AP-3 complex subunit sigma-1 (Ap3s1) in Mus musculus [Q9DCR2]

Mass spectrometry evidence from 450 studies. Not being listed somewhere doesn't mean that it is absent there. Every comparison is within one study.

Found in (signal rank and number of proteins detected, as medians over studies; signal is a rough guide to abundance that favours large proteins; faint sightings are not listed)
* lung adenocarcinoma cells; no. 280 of 5500 (1 study)
* peritoneal macrophages; no. 990 of 6800 (1 study)
* hippocampal neurons; no. 1000 of 7300 (2 studies, 870 to 1200)
* mast cells; no. 1100 of 6600 (1 study)
* Paneth cells (Mus musculus with Salmonella enterica); no. 990 of 4600 (1 study)
* hematopoietic progenitor cells; no. 1200 of 6600 (1 study)
* bone marrow-derived macrophages; no. 1100 of 5600 (10 studies, middle half 1000 to 1400)
* Paneth cells; no. 1100 of 4600 (1 study)
* MIN6 cells; no. 1200 of 5600 (2 studies, 1000 to 1400)
* liver-recruited macrophages; no. 1100 of 4600 (1 study)
* pancreas; no. 1400 of 7000 (3 studies, 1400 to 1600)
* spinal cord macrophages; no. 1600 of 8400 (1 study)
* pancreatic islets; no. 1300 of 5900 (5 studies, 1200 to 2100)
* macrophages; no. 1300 of 5500 (2 studies, 1200 to 1400)
* primary neurons; no. 1700 of 9200 (1 study)
* Hoxb8-derived macrophages; no. 1300 of 5100 (2 studies, 980 to 1500)
* Hoxb8-derived neutrophils; no. 1100 of 3900 (1 study)
* gonadal adipose tissue; no. 1400 of 6400 (1 study)
* C2C12 cells; no. 1400 of 6100 (2 studies, 1300 to 1500)
* hypothalamus; no. 1500 of 6300 (6 studies, 1100 to 2700)
* alveolar macrophages; no. 1200 of 4000 (1 study)
* IMG microglial cells; no. 1800 of 7700 (2 studies, 1000 to 2500)
* neural stem cells; no. 1600 of 6200 (2 studies, 1200 to 2000)
* nucleus pulposus; no. 1400 of 4300 (1 study)
* cortical neurons; no. 1500 of 5200 (8 studies, middle half 1300 to 3000)
* Hoxb8 progenitor cells; no. 1500 of 4800 (1 study)
* cultured microglia; no. 1800 of 7000 (1 study)
* immortalized bone marrow-derived macrophages; no. 1400 of 3900 (4 studies, 1200 to 1600)
* γδT17 cells; no. 1700 of 6100 (1 study)
* BMA3.1A7 cells; no. 1600 of 5500 (1 study)
* dorsal root ganglion; no. 2000 of 7900 (3 studies, 1800 to 3700)
* hippocampal CA pyramidal cell layer; no. 1400 of 3800 (1 study)
* embryonic cerebral cortex; no. 1700 of 6200 (2 studies, 1700 to 1800)
* AML cells; no. 1700 of 5600 (1 study)
* calvarial osteoblasts; no. 1600 of 4800 (1 study)
* BV-2 cells; no. 1800 of 6100 (4 studies, 1500 to 3100)
* bone marrow inflammatory monocytes; no. 1900 of 6700 (1 study)
* MEF cells; no. 1700 of 5100 (1 study)
* natural killer cells; no. 1600 of 4600 (2 studies, 1200 to 2000)
* leukemia stem cells; no. 1900 of 6100 (2 studies, 700 to 3100)
* brain endothelial cells; no. 1800 of 5500 (3 studies, 1000 to 3400)
* cerebellum; no. 1900 of 6000 (7 studies, 1100 to 3700)
* monocytic MDSCs; no. 1100 of 1900 (1 study)
* large intestine; no. 2100 of 7300 (1 study)
* bone marrow-derived macrophages (Mus musculus with Mycobacterium avium); no. 1100 of 2100 (1 study)
* subcutaneous white adipose tissue; no. 1900 of 6100 (3 studies, 1500 to 3200)
* late 1-cell embryo; no. 1800 of 5200 (2 studies, 1300 to 2300)
* nucleus accumbens; no. 1800 of 5400 (1 study)
* 3T3-L1 adipocytes; no. 1400 of 3000 (1 study)
* microglia; no. 2000 of 6100 (8 studies, middle half 1600 to 2300)
* Neuro-2a cells; no. 2100 of 6900 (3 studies, 1900 to 3500)
* cultured hippocampal neurons; no. 1700 of 4400 (1 study)
* peritoneal mast cells; no. 1800 of 4700 (1 study)
* adipose tissue; no. 2100 of 6500 (1 study)
* subcutaneous adipose tissue; no. 2100 of 6200 (2 studies, 1800 to 2400)
* visceral adipose tissue; no. 2100 of 6300 (2 studies, 1900 to 2300)
* GT1-7 cells; no. 1600 of 3700 (1 study)
* MII oocytes; no. 2000 of 5200 (2 studies, 1500 to 2400)
* brain; no. 2000 of 5400 (39 studies, middle half 1700 to 2400)
* late 2-cell embryo; no. 2000 of 5200 (2 studies, 1400 to 2500)
* C2C12 myotubes; no. 1700 of 3700 (2 studies, 1200 to 2100)
* ML-1 cells; no. 2300 of 7000 (1 study)
* splenic red pulp macrophages; no. 2200 of 6400 (1 study)
* gonadal white adipocytes; no. 2400 of 7600 (1 study)
* Y1 cells; no. 1600 of 3400 (1 study)
* hippocampus; no. 1900 of 4800 (31 studies, middle half 1600 to 2200)
* cerebral cortex; no. 2000 of 4800 (12 studies, middle half 1500 to 2800)
* ovary; no. 2400 of 6900 (2 studies, 1600 to 3200)
* sciatic nerve; no. 2300 of 6400 (5 studies, 1800 to 3000)
* stomach; no. 2500 of 7700 (3 studies, 2100 to 2600)
* bone marrow neutrophils; no. 1800 of 3800 (2 studies)
* femur; no. 2300 of 6200 (1 study)
* Purkinje cells; no. 1500 of 2600 (1 study)
* pancreatic cancer organoids; no. 2100 of 5100 (1 study)
* primary myoblasts; no. 2300 of 6000 (1 study)
* bone marrow; no. 2600 of 7600 (2 studies, 2400 to 2700)
* submandibular gland; no. 1800 of 3900 (1 study)
* hippocampal graft (Homo sapiens with Mus musculus); no. 2600 of 7600 (1 study)
* striatum; no. 2200 of 5700 (7 studies, 750 to 3600)
* prostate; no. 1600 of 3100 (2 studies, 1600 to 1700)
* testis; no. 2400 of 6600 (6 studies, 1500 to 3100)
* oocytes; no. 1800 of 3700 (3 studies, 1200 to 2300)
* kidney tubules; no. 2300 of 6100 (2 studies, 2300 to 2400)
* dentate gyrus granule cell layer; no. 1900 of 3700 (1 study)
* bone marrow-derived dendritic cells (Mus musculus with Murine coronavirus); no. 1500 of 2600 (1 study)
* pancreatic epithelial cells; no. 2200 of 5400 (1 study)
* small intestine; no. 2400 of 6000 (2 studies, 2100 to 2600)
* small cell lung cancer cells; no. 2300 of 5700 (1 study)
* retina; no. 2400 of 5800 (7 studies, 1100 to 3700)
* blood progenitor cells; no. 2800 of 8300 (1 study)
* frontal cortex; no. 2300 of 5400 (2 studies, 2100 to 2400)
* round spermatids; no. 2600 of 7000 (1 study)
* embryonic fibroblasts; no. 2200 of 5000 (19 studies, middle half 1700 to 2600)
* corpus callosum; no. 2300 of 5100 (2 studies, 2000 to 2500)
* muscle-tendon junction; no. 1800 of 3400 (1 study)
* spleen; no. 2900 of 8100 (7 studies, 1900 to 4300)
* lung neutrophils; no. 2000 of 4000 (2 studies)
* spermatocytes; no. 2700 of 7000 (1 study)
* jejunum; no. 2400 of 5400 (3 studies, 2200 to 3700)
* bone marrow-derived dendritic cells; no. 1700 of 2900 (2 studies, 1600 to 1900)
* RAW264.7 cells; no. 2400 of 5300 (3 studies, 1900 to 3200)
* thymus; no. 2900 of 7900 (2 studies, 2900 to 3000)
* spinal cord stem cell cultures; no. 2900 of 7700 (1 study)
* skin fibroblasts; no. 2400 of 5400 (1 study)
* lung tumor; no. 2200 of 4400 (1 study)
* peritoneal exudate cells; no. 2300 of 4700 (1 study)
* CLU177 cells; no. 2100 of 4100 (1 study)
* ventral tegmental area; no. 1900 of 3200 (1 study)
* tenocytes; no. 2600 of 6200 (1 study)
* pelvis; no. 2600 of 6100 (1 study)
* sublingual gland; no. 2100 of 3900 (1 study)
* Hepa 1-6 cells; no. 2600 of 6100 (2 studies, 1200 to 4000)
* fibroblasts; no. 2700 of 6400 (2 studies, 2000 to 3400)
* epididymal white adipose tissue; no. 2500 of 5500 (4 studies, 2100 to 3200)
* dentate gyrus; no. 2300 of 4700 (1 study)
* Th17 cells; no. 2600 of 6000 (1 study)
* lens; no. 1900 of 3100 (2 studies)
* AML12 cells; no. 2600 of 5800 (2 studies, 2500 to 2700)
* forearm bone; no. 2800 of 6400 (1 study)
* RAW264.7 cells (Mus musculus with Streptococcus suis); no. 1800 of 2800 (1 study)
* T cells; no. 2800 of 6800 (2 studies, 2600 to 3000)
* colon; no. 3000 of 7500 (5 studies, 2100 to 3400)
* neocortex; no. 2500 of 5100 (1 study)
* tendon; no. 2100 of 3600 (1 study)
* glomeruli; no. 3400 of 9700 (1 study)
* thalamus; no. 3300 of 8800 (1 study)
* spinal cord; no. 2600 of 5400 (2 studies, 2300 to 2800)
* intestinal epithelial cells; no. 3000 of 7300 (1 study)
* gastric epithelial cells; no. 2300 of 4400 (1 study)
* preosteoclasts; no. 2700 of 5600 (1 study)
* midbrain; no. 2500 of 5100 (1 study)
* NIH-3T3 cells; no. 2700 of 5700 (5 studies, 2400 to 4500)
* blood basophils; no. 2200 of 3700 (1 study)
* MutuDC cells; no. 2900 of 6400 (1 study)
* brown adipose tissue; no. 2800 of 6000 (5 studies, 2300 to 3100)
* small intestine epithelium; no. 2400 of 4200 (2 studies, 2200 to 2600)
* bone marrow monocytes; no. 2300 of 4100 (1 study)
* LM3 cells; no. 2800 of 5800 (1 study)
* mixed forebrain culture; no. 2100 of 3300 (1 study)
* reprogrammed hepatocytes; no. 2300 of 3800 (1 study)
* blastocyst; no. 2700 of 5200 (2 studies, 2300 to 3000)
* cortex; no. 2700 of 5400 (2 studies, 2200 to 3300)
* Ba/F3 cells; no. 2700 of 5300 (2 studies, 2400 to 3000)
* liver sinusoidal endothelial cells; no. 3000 of 6500 (1 study)
* glomerulus; no. 2700 of 5100 (4 studies, 2500 to 4200)
* spinal cord neural stem cells; no. 2700 of 5400 (1 study)
* CD4+ T cells; no. 3200 of 7100 (7 studies, 2100 to 3500)
* somites; no. 3300 of 7500 (1 study)
* osteoclasts; no. 2200 of 3400 (1 study)
* CD8+ T cells; no. 3100 of 6800 (10 studies, middle half 2200 to 3300)
* hepatocytes; no. 3300 of 7100 (2 studies, 3000 to 3600)
* posterior presomitic mesoderm; no. 3300 of 7400 (1 study)
* liver; no. 2900 of 5700 (49 studies, middle half 2400 to 3300)
* cytotoxic T cells; no. 3100 of 6600 (5 studies, 2800 to 3900)
* anterior presomitic mesoderm; no. 3400 of 7500 (1 study)
* spermatogonia; no. 3300 of 7300 (1 study)
* pericytes; no. 2800 of 5000 (1 study)
* naive CD8+ T cells; no. 2700 of 4700 (2 studies, 2600 to 2900)
* back skin; no. 2400 of 3600 (1 study)
* muscle stem cells; no. 3000 of 5900 (2 studies, 2700 to 3400)
* cortical cultures (Mus musculus with Human alphaherpesvirus 1); no. 2600 of 4100 (1 study)
* intestinal organoids; no. 2900 of 5300 (2 studies, 2700 to 3100)
* immortalized macrophages; no. 2800 of 4900 (1 study)
* activated CD4+ T cells; no. 2800 of 4800 (1 study)
* J774A.1 cells; no. 3100 of 5900 (1 study)
* cortico-hippocampal neurons; no. 2500 of 3800 (1 study)
* forebrain excitatory neurons; no. 2800 of 4700 (1 study)
* cortical cultures; no. 2600 of 4200 (1 study)
* calvaria; no. 2800 of 4600 (1 study)
* neural retina; no. 3300 of 6200 (2 studies, 2900 to 3700)
* embryo; no. 3100 of 5400 (2 studies, 2400 to 3700)
* colon epithelial cells; no. 3600 of 7300 (2 studies, 3300 to 3800)
* prefrontal cortex; no. 3300 of 6200 (3 studies, 2700 to 3500)
* N9 microglia; no. 3400 of 6300 (1 study)
* astrocytes; no. 3500 of 6800 (2 studies, 3200 to 3900)
* B16-F10 cells; no. 3700 of 7400 (1 study)
* cecum; no. 2800 of 4200 (1 study)
* kidney; no. 3500 of 6700 (10 studies, middle half 2700 to 4000)
* bEnd.3 cells; no. 3100 of 5300 (2 studies, 3100 to 3200)
* lung; no. 3600 of 7000 (9 studies, middle half 2900 to 4200)
* forebrain; no. 3800 of 7600 (1 study)
* ileum; no. 3400 of 6100 (1 study)
* gastruloids; no. 2900 of 4400 (1 study)
* embryonic stem cells; no. 3500 of 6400 (11 studies, middle half 2900 to 4000)
* kidney glomerulus; no. 4100 of 8800 (1 study)
* Pfa1 cells; no. 2800 of 4100 (1 study)
* distal colon; no. 3400 of 6000 (1 study)
* proximal colon; no. 3400 of 5900 (1 study)
* aorta; no. 3100 of 4800 (1 study)
* kidney medullary cells; no. 2900 of 4200 (1 study)
* paw skin; no. 3700 of 6900 (2 studies, 3100 to 4300)
* B cells; no. 3800 of 7200 (2 studies, 3100 to 4500)
* Th2 cells; no. 3900 of 7200 (2 studies, 3700 to 4100)
* MH22a cells; no. 3600 of 6300 (1 study)
* cardiac outflow tract; no. 3600 of 6200 (1 study)
* iKras PDAC cells; no. 3300 of 5100 (1 study)
* mIMCD-3 cells; no. 3300 of 5100 (2 studies, 3200 to 3300)
* cortical astrocytes; no. 3800 of 6500 (1 study)
* colon (Mus musculus with Citrobacter rodentium); no. 3200 of 4700 (1 study)
* intestine; no. 4100 of 7600 (3 studies, 2900 to 4900)
* hepatoma cells; no. 4400 of 8600 (1 study)
* embryo head; no. 4100 of 7400 (1 study)
* lung fibroblasts; no. 4000 of 7100 (1 study)
* cortical neurons (Mus musculus with West Nile virus); no. 3300 of 4800 (1 study)
* head; no. 3800 of 5800 (1 study)
* pancreatic cancer cells; no. 4300 of 7100 (1 study)
* pluripotent stem cells; no. 4300 of 7000 (1 study)
* thoracic aorta; no. 4800 of 7900 (1 study)
* activated B cells; no. 4800 of 7800 (2 studies, 4500 to 5000)
* colon epithelium (Mus musculus with Citrobacter rodentium); no. 4300 of 6300 (1 study)
* NSC-34 cells; no. 4300 of 6300 (1 study)
* skeletal muscle; no. 4400 of 6500 (3 studies, 1800 to 4600)
* lymph node T cells; no. 4600 of 7000 (1 study)
* podocytes; no. 4800 of 7400 (1 study)

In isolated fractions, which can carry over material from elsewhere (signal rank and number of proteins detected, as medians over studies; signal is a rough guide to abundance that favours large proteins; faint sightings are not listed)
* cortical neuron neurites, neurites; no. 700 of 4500 (1 study)
* bone marrow, cytoplasm; no. 1400 of 7300 (1 study)
* brain, extracellular vesicles; no. 1000 of 3700 (1 study)
* hippocampus, cytosol; no. 1600 of 7800 (1 study)
* brain microvessels, microvascular fragments; no. 1800 of 9100 (1 study)
* cortical neuron soma, soma; no. 1400 of 5800 (1 study)
* C2C12 cells, cytoplasm; no. 1600 of 6900 (1 study)
* cerebral cortex, cytosol; no. 2100 of 8200 (1 study)
* bone marrow, membranes; no. 2100 of 8500 (1 study)
* cerebral cortex, synaptoneurosomes; no. 2300 of 8600 (1 study)
* cerebral cortex, synaptosomes; no. 2400 of 8100 (1 study)

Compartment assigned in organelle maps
* cytoplasm; liver

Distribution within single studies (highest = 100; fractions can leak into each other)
* gonadal adipose tissue 100, subcutaneous white adipose tissue 93, brain 61, spleen 60, down to bone marrow 46
* dorsal spinal cord 100, dorsal root ganglion 57, sciatic nerve 44, paw skin 24
* fractions of neural stem cells: whole 100, cytosol 87, nucleus 30
* fractions of 4T1 cells: 2800 g pellet 100, large extracellular vesicles 88, blebbisomes 70, small extracellular vesicles 31

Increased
* activated vs naive — primary B cells from mouse lymph nodes — 1.7× (n=3)
* Clpp knockout plus Lonp1 knockdown vs control — immortalized mouse embryonic fibroblasts — quantified only in CLPP KO + LONP1 KD (n=3)
* Lonp1 siRNA knockdown vs non-targeting siRNA, both in Clpp knockout cells — immortalized mouse embryonic fibroblasts — quantified only in CLPP KO + LONP1 KD (n=3)
* 48 h vs 0 h — mouse embryonic stem cell-derived gastruloids — 2× (n=3)
* 96 h vs 0 h — mouse embryonic stem cell-derived gastruloids — 1.8× (n=3)
* 120 h vs 0 h — mouse embryonic stem cell-derived gastruloids — 1.5× (n=3)
* Pam3CSK4 (100 ng/mL, 6 h) vs untreated — immortalized bone-marrow-derived macrophages from mice — 2.1× (n=3)
* extracellular Kdo2-lipid A (1 ng/mL, 24 h) vs untreated — immortalized bone-marrow-derived macrophages from mice — 1.8× (n=3)
* transfected Kdo2-lipid A (1 ng/mL, 24 h) vs untreated — immortalized bone-marrow-derived macrophages from mice — 2.2× (n=3)
* Pam3CSK4 priming then transfected Kdo2-lipid A vs untreated — immortalized bone-marrow-derived macrophages from mice — 2.9× (n=3)
* Pam3CSK4 priming then transfected lipid IVa vs untreated — immortalized bone-marrow-derived macrophages from mice — 2× (n=3)
* differentiated (Wnt inhibition, IWP-2) vs crypt-like (Wnt stimulation, CHIR99021) — mini-gut organoids grown in Matrigel from mouse Lgr5+ intestinal stem cells — 1.5× (n=3)
* hepatocyte Tsc1 knockout with RagA GTP vs wild type — livers of adult female mice after 24 h fasting — 1.6× (n=4)
* hepatocyte-specific Atg7 knockout vs control — cytoplasmic fraction of livers from 3-month-old C57BL/6 mice — 3.9×
* hepatocyte Atg7 knockout with p62 S351A vs control — cytoplasmic fraction of livers from 3-month-old C57BL/6 mice — 3.2×
* hepatocyte Atg7 knockout with p62 T352A vs control — cytoplasmic fraction of livers from 3-month-old C57BL/6 mice — 3.3×
* postnatal day 5 vs day 2 — oocytes isolated from mouse ovaries — 1.6× (n=6)
* high-fat diet, L-NAME and chronic hypoxia vs standard chow diet — right ventricle of adult mice — 2.1× (n=4)
* zygotene vs leptotene spermatocytes — sorted male germ cells from mouse testis — 1.7× (n=3)
* high-fat diet vs control diet — visceral white adipose tissue of adult male C57BL/6 mice — 1.8× (n=6)
* high-fat diet in low responders vs control diet — visceral white adipose tissue of adult male C57BL/6 mice — 2× (n=6)

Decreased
* LPS + IL-4 stimulation vs naive — primary B cells from mouse lymph nodes, activated in culture — 4.4× (n=3)
* CD3/CD28 stimulation for 48 h vs not stimulated, Foxk1 knockout — CD8+ T cells from wild-type mice — 1.9× (n=4)
* wild-type C. rodentium-attached cells (6 dpi) vs uninfected — EpCAM+ colonic epithelial cells sorted from distal colon of C57BL/6 mice — 1.8× (n=3)
* CRM12 C. rodentium-attached cells (6 dpi) vs uninfected — EpCAM+ colonic epithelial cells sorted from distal colon of C57BL/6 mice — 1.7× (n=3)
* epiblast-like cells (48 h differentiation) vs naive embryonic stem cells, both wild type — epiblast-like cells differentiated for 48 h from mouse J1 embryonic stem cells vs naive mouse J1 embryonic stem cells cultured in 2i/LIF — 1.6× (n=3)
* 4 weeks vs 1 week of age — kidney of C57BL/6J mice — 1.5× (n=10)
* AML1-ETO-driven vs MLL-AF9-driven leukemia — leukemia stem cell-enriched GFP+Kit+ bone marrow cells from mice transplanted with LSK cells transduced with an oncogene — 1.8× (n=4)
* Slc6a6 (TauT) knockout vs wild type — Lin-negative leukemia stem cells sorted from spleens of leukemic mice — 1.5× (n=5)
* p62 T352A knock-in vs p62 wild type, both with hepatocyte Atg7 knockout — cytoplasmic fraction of livers from 3-month-old C57BL/6 mice — 1.8×
* osmotic stress (sucrose 450 mosm/L, 24 h) vs control medium, both mock transfected — mouse embryonic fibroblast (MEF) cells — 1.6× (n=5)
* valinomycin vs vehicle — mouse NIH-3T3 fibroblasts — 1.5× (n=3)
* postnatal day 15 vs day 10 — oocytes isolated from mouse ovaries — 1.6× (n=6)

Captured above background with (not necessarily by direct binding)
* Advillin-Cre TurboID vs Cre-negative control, both given biotin water — streptavidin pull-downs from L3-L5 dorsal root ganglia of adult mice fed biotin water — 5.4× (n=8)
* RACK2 pull-down vs beads without RACK2, both with 10 uM KIKIC peptide — pull-downs with avidin beads from mouse liver lysate — 2.6× (n=2)
* Advillin-Cre TurboID vs Cre-negative control, both given biotin water — streptavidin pull-downs from plantar paw skin of adult mice fed biotin water — 3× (n=9)
* wild-type Cplx4 peptide pull-down vs SNARE-binding-deficient mutant Cplx4 peptide pull-down — Cplx4 peptide affinity purifications from detergent extracts of adult mouse retina — 4.9× (n=6, technical repeats)

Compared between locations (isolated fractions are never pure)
* brain capillary fraction vs whole brain lysate — Mus musculus — 1.6× lower (n=4)
* dorsal spinal cord vs dorsal root ganglia — Mus musculus — 1.8× higher (n=6)
* hippocampus vs cerebral cortex — Mus musculus — 1.5× higher (n=16)
* kidney vs brain — Mus musculus — 1.6× lower (n=2)
* liver vs brain — Mus musculus — 1.5× lower (n=2)
* nucleus vs whole cell input — mouse neural stem cells — 3.1× lower (n=4)
* nucleus vs cytosol — mouse neural stem cells — 2.9× lower (n=4)